Polar metabolites of small intestine from sedentary adult male F344 rats (HILIC positive mode)

This profile comes from the small intestine of six-month-old male Fischer 344 rats kept as sedentary controls during an eight-week endurance exercise study. The controls spent 15 minutes a day, five days a week, on a motionless treadmill to match the handling of the trained rats. Tissue powder was extracted with a water, acetonitrile and methanol solvent containing formic acid, and the extract was analysed by hydrophilic interaction liquid chromatography–mass spectrometry in positive ion mode.

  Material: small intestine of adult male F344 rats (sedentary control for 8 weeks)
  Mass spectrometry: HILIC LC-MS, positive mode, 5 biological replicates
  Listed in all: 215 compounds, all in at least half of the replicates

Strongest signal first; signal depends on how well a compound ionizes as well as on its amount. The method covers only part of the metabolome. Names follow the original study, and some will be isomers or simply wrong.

Phosphocholine; Leucine; Phenylalanine; Isoleucine; Valine; PC 36:2; Tyrosine; CAR 2:0; Glycerophosphocholine; Tryptophan; Betaine; Carnitine; SM 34:1;O2; ADMA; beta-Alanine; Creatine.
LPC 16:0; PE 38:4; Choline; Taurine; Nicotinamide; PE 36:2; Glutathione; PE P-38:5; GABA; PE 36:4; Histamine; Inosine; PE 34:2; CAR 4:0; SDMA; Proline.
LPE 18:0; SM with a 18:0 acyl chain; Glycocholic acid; PE P-36:5; LPC 18:0; PC 30:0; Pantothenic acid; PC O-36:5; Phytosphingosine; PE P-38:6; PC 34:3; Arginine; PE P-40:7; PE 40:6; Gamma-butyrobetaine; SM 34:2;O2.
SM with a 18:1 acyl chain; PE 34:0; CAR 16:0; Proline betaine; Sphingosine; Cer 18:1;O2/16:0; CAR 3:0; PE 38:6; PC O-38:6; Lysine; LPE 16:0; PE P-38:7; Cytidine; Glutamic acid; Guanosine; Glutamine.
LPC 20:4; PC 32:2; SM 38:1;O2; CAR 18:0; Xanthine; CAR 4:0;OH; Alanine; LPC 18:2; Cer 18:1;O2/24:1; CAR 5:0; N1-Acetylspermidine; CAR 18:2; LPC 18:1; N-Acetylphenylalanine; Methionine; Serotonin.
CAR 18:1; LPE 18:1; 5'-Methylthioadenosine; Glycodeoxycholic acid or Glycochenodeoxycholic acid; PC P-38:7; Creatinine; Histidine; Trigonelline; Citrulline; CAR 14:0; Aspartic acid; 1-Methylnicotinamide; N2,N2-Dimethylguanosine; PC 34:4; CAR 20:0; LPC 22:6.
LPC 16:1; Asparagine; CAR 20:4; LPC 18:3; LPE 20:4; LPC 14:0; Biliverdin; Deoxycytidine; PE P-34:2; Imidazolepropionic acid; Thiamine; Homoarginine; 3-Guanidinopropionic acid; LPE 20:0; Hydroxyproline; PE P-36:3.
Sphinganine; N6,N6,N6-Trimethyllysine; 4-Guanidinobutanoic acid; 3-Methylhistidine; CAR 14:1; Hypotaurine; LPC P-18:1; 1-Methylhistamine; N-Acetylgalactosamine; S-Adenosylmethionine; Putrescine; CAR 6:0; CAR 12:0; DG 34:1; LPE 18:2; Linoleoyl ethanolamide.
LPE 18:3; PC O-34:3; LPC 20:1; Threonine; PE P-34:3; SM with a 14:0 acyl chain; Glycine; CAR 8:0; LPE 22:6; CAR 14:2; Ornithine; LPC 22:4; NMMA; Urocanic acid; CAR 16:0;OH; S-Methylcysteine S-oxide.
Serine; CAR 18:1;OH; LPC 22:5; 5-Methylcytidine; 1-Methylguanosine; CAR 10:0; N-Acetylornithine; PS P-36:2; LPC 24:0; Pipecolic acid; N6-Acetyllysine; Dimethylglycine; CAR 26:0; 5-Methylcytosine; Arachidoyl ethanolamide; Uric acid.
LPC P-16:1; N-Acetylputrescine; Anserine; Ectoine; 1-Methyladenosine; N-Acetylmethionine; Guanidoacetic acid; N6,N6-Dimethyllysine; 7-Methylguanine; N6-Methyllysine; CAR 12:1; S-Adenosylhomocysteine; C-Glycosyltryptophan; Xanthosine; Allantoin; CAR 7:0.
Cystine; N-Acetylleucine; CAR 5:0;DC; CAR DC 3:0;Me; N-Methylproline; N1-Methyl-2-pyridone-5-carboxamide; Methylimidazoleacetic acid; Pro-Gly; N-alpha-Acetylarginine; Hippuric acid; CAR 5:1; Imidazoleacetic acid; N-Acetylaspartic acid; N4-Acetylcytidine; N-Lauroylglycine; N-Acetylhistamine.
Biopterin; 4-Acetamidobutanoic acid; Kynurenic acid; Cysteine; N-Acetylalanine; Deoxyadenosine; N-Carbamoyl-beta-alanine; Phenylacetylglycine; Acetylcholine; Acisoga; Cadaverine; Glutamyl-lysine; Agmatine; N-Acetyltryptophan; Methionine sulfoxide; Pyridoxamine.
Pantothenol; Methylguanidine; CAR 3:0;DC; Oleoyl glycine; 5-Hydroxytryptophol; 1-Methylguanine; Pseudouridine.

The list is led by phosphocholine and free essential amino acids, chiefly leucine, phenylalanine, isoleucine and valine. Short-chain acylcarnitines, betaine, creatine and taurine also rank high, and bile-derived glycocholic acid is detected. Ionization efficiency differs between compounds, so this ranking reflects detector response more than true relative quantity.